**At1g14060 ((thale cress) hypothetical protein), Arabidopsis thaliana**

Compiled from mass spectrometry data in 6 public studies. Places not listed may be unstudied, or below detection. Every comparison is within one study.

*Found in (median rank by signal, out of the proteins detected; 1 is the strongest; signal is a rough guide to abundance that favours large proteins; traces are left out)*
- cultured cells [no. 3100 of 5100 (2 studies, 2400 to 3900)]
- cell suspension culture [no. 3100 of 4800 (1 study)]

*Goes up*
- Arabidopsis thaliana Col-0 plants | nitrogen starvation vs control with nitrogen | 2.4x (n=4)
- Arabidopsis thaliana plants | carbon starvation vs control with carbon, in atg7 knockout | 1.5x (n=4)

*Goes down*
- rosette leaves of 7-week-old Arabidopsis thaliana Col-0 plants grown in short days | gnat7 knockout vs wild type | 1.6x (n=4)

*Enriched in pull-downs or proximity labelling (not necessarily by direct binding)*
- streptavidin pull-downs of mitochondria from Arabidopsis thaliana root cell cultures | MTF BirA mitochondrial pull-down vs wild-type control pull-down | 2.8x (n=3)
- mRACE affinity purifications from Arabidopsis thaliana root cultures | mRACE pull-down of MTF-labelled mitochondria vs wild-type negative control, root cultures | 3.2x (n=3)